== GLT8D1 (Glycosyltransferase 8 domain-containing protein 1), Bos taurus [Q5E9E7] ==

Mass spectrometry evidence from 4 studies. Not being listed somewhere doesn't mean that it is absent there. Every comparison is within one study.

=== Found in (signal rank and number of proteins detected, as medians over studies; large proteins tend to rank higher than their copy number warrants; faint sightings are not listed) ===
- granulosa cells [rank 1100 of 4100 (1 study)]
- 8-12 cell embryo [rank 1100 of 1600 (1 study)]
- anterior pituitary [rank 2000 of 3800 (1 study)]
- myoblasts [rank 2300 of 4800 (1 study)]